== Dihydrolipoyl dehydrogenase (lpdV) in Pseudomonas putida ==

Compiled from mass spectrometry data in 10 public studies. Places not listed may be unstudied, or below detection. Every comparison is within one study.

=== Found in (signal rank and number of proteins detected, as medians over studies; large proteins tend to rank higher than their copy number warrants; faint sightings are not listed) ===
• cultured cells — no. 930 of 2100 (10 studies, middle half 710 to 1100)

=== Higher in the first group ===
• Pseudomonas putida KT2440 wild-type strain cultures; acetate vs glucose as carbon source: 9.4× (n=3)
• Pseudomonas putida KT2440 engineered strain 2595; 24 h vs 8 h in tubes: 12× (n=3)
• Pseudomonas putida KT2440 engineered strain 2595; 48 h vs 8 h in tubes: 6.1× (n=3)
• rhamnolipid-producing Pseudomonas putida JAG1 (KT2440 derivative) cells grown in M9 mineral medium; acetate vs glucose as sole carbon source: 1.5× (n=5)

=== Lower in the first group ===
• engineered Pseudomonas putida KT2440 strain grown in M9 minimal medium; L-malate added to D-alanine vs D-alanine alone: 1.8× (n=3)
• engineered Pseudomonas putida KT2440 strain grown in M9 minimal medium; p-coumarate added to D-alanine and L-malate vs D-alanine and L-malate alone: 2.7× (n=3)
• Pseudomonas putida KT2440 CRISPRi strains engineered for isoprenol production; CRISPRi PP_0368+PP_0751+PP_0812 vs control strain: 2.9× (n=3)
• Pseudomonas putida KT2440 CRISPRi strains engineered for isoprenol production; CRISPRi PP_0368+PP_0751+PP_0813 vs control strain: 2.8× (n=3)
• Pseudomonas putida KT2440 CRISPRi strains engineered for isoprenol production; CRISPRi PP_0368+PP_0812+PP_0813+PP_0815 vs control strain: 3.1× (n=3)
• Pseudomonas putida KT2440 CRISPRi strains engineered for isoprenol production; CRISPRi PP_0368+PP_0812+PP_0814 vs control strain: 6.1× (n=3); this study has 4 more such comparisons
• Pseudomonas putida KT2440 cells; 0.5 uM PQQ vs DMSO, start-phase culture: 2.8× (n=4)
• Pseudomonas putida KT2440 cells; 50 uM PQQ vs DMSO, start-phase culture: 4× (n=4)